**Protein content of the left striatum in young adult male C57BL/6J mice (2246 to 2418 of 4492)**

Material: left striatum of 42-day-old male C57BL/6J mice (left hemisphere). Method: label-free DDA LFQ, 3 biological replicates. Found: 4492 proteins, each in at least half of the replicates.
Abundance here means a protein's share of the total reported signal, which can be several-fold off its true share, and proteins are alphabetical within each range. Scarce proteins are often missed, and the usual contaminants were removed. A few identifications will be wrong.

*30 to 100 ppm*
- Adprs
- Bola2
- Capn5
- Carmil2
- Ccdc177
- Ccm2
- Cdk17
- Chgb
- Dcun1d1
- Diaph1
- Eif5b
- Exoc2
- Fam171b
- Fn3k
- Gmppb
- Igsf21
- Lman2
- Manf
- Mprip
- Msra
- Ndufb2
- Neo1
- Nptx1
- Nucb1
- Pcdh10
- Pde4d
- Pfdn6
- Prkab2
- Prxl2a
- Qars1
- Rabgap1
- Rpl38
- Sdcbp
- Sec24c
- Srrt
- Stx6
- Tesc
- Tf
- Them6
- Tmem256
- Tmem9b
- Tsnax
- U2af1
- Ubqln4
- Vcam1
- Vps13a

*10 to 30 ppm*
- Aaas
- Abhd11
- Abhd16a
- Acsl3
- Actl6b
- Adgrb1
- Ago2
- Akr1e2
- Amer2
- Arhgap23
- Arhgef12
- Arih1
- Arsa
- Arsb
- Asns
- Atl3
- Atp6ap1
- Bclaf1
- Birc6
- Cacnb3
- Camsap2
- Ccdc47
- Ccdc6
- Ccdc88a
- Cd82
- Cdc42se2
- Clns1a
- Csnk1e
- Cstf2
- Cyth2
- Ddhd2
- Denr
- Eci2
- Efl1
- Eif3k
- Eps15
- Etf1
- Fbl
- Fgfr1op2
- Gabbr2
- Gabra1
- Gapvd1
- Gcc2
- Gdpd1
- Gnai3
- Gpr37l1
- Grm7
- Gtpbp1
- Gyg1
- Hint3
- Hpcal1
- Irgq
- Ist1
- Itfg1
- Itgb1
- Jam3
- Kcnip2
- Kctd17
- Lamtor1
- Lamtor5
- Lin7c
- Luc7l2
- Lzts1
- Lzts3
- M6pr
- Magi1
- Mal2
- Micu1
- Mrps22
- Mtnd1
- Myh11
- Nectin1
- Nexn
- Nfu1
- Nhsl2
- Nipsnap3b
- Nudt21
- Numa1
- Pde4a
- Pdk1
- Pepd
- Plxnd1
- Prkaa2
- Prmt1
- Prrc2a
- Ptbp1
- Ptn
- Qki
- Ranbp3
- Rimoc1
- Rnmt
- Robo2
- Rps21
- Rwdd1
- Sarnp
- Sez6
- Sf3a2
- Sh3bgrl2
- Shoc2
- Skic8
- Slc18a2
- Slc2a13
- Slc9a1
- Smc3
- Snrpa
- Snw1
- Snx1
- Spcs2
- Specc1
- Src
- Stk26
- Sugp2
- Tagln
- Tbc1d17
- Them4
- Tmem65
- Top1
- Tpm4
- Tpp1
- Trappc8
- Ttc1
- Ufc1
- Vamp1
- Vmp1
- Wdr26
- Zmpste24
- Znrd2